Plasma proteome changes from Stabilin-2 deletion in ApoE knockout mice

Stabilin-2 is a scavenger receptor of liver sinusoidal endothelial cells that clears hyaluronan and other large circulating molecules. Plasma from mice lacking both ApoE and Stabilin-2 was compared with plasma from ApoE knockout mice, which are prone to atherosclerosis. Stabilin-2 deficiency lowers atherosclerosis in this model.

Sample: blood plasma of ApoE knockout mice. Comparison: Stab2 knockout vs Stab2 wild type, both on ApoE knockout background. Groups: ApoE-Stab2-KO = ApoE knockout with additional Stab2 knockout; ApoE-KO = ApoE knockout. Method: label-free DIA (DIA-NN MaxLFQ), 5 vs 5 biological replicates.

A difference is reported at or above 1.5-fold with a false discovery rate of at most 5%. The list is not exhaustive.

Of 416 proteins tested, 5 were higher and 3 lower in “ApoE-Stab2-KO” than in “ApoE-KO”.

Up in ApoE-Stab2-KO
Gene name	Description	Fold change	Consistent replicates	q
Lamb1	Laminin subunit beta-1	3.5×	5/5	0.008
Reln	Reelin	3×	5/5	0.003
Clec11a	C-type lectin domain family 11 member A	2×	5/5	0.01
Apoa5	Apolipoprotein A-V	1.7×	5/5	0.03

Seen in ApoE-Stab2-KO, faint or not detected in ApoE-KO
Symbol	Description	Replicates detected
Vcan	Versican core protein	5/5

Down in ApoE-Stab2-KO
Gene	Name	Fold change	Consistent replicates	q
Igfbp5	Insulin-like growth factor-binding protein 5	8.7×	5/5	4e-06
Igfbp3	Insulin-like growth factor-binding protein 3	4.1×	5/5	3e-05
Ltf	Lactotransferrin	1.6×	5/5	0.03

Reelin, laminin beta-1 and versican rise without Stabilin-2, consistent with their being cleared by this receptor. IGF-binding proteins 5 and 3 fall instead.